SLC27A5 – Solute carrier family 27 member 5, Sus scrofa

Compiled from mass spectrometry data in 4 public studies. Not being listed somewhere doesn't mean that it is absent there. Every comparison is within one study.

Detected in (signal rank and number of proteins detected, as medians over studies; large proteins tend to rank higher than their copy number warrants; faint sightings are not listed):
liver  no. 620 of 3700 (2 studies, 30 to 1200)

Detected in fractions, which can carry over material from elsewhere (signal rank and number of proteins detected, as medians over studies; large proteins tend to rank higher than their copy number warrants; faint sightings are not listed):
liver, microsomes  no. 13 of 1800 (1 study)
liver, microsomes  no. 30 of 1600 (1 study)